## PA14_16560 (Putative lipoprotein) in Pseudomonas aeruginosa [A0A0H2ZDR1]

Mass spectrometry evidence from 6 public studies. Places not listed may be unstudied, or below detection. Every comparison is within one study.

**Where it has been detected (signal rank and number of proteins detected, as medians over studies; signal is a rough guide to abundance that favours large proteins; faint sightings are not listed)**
pellicle biofilm: #220 of 1800 (1 study)
cultured cells: #1100 of 2600 (5 studies, 920 to 1600)

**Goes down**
nutrient-replete growth vs 48 h nitrogen starvation — Pseudomonas aeruginosa UCBPP-PA14 cells in MOPS minimal medium — 4.2× (n=4)
3 h vs 1 h of growth — Pseudomonas aeruginosa PA14 liquid cultures — 1.8× (n=4)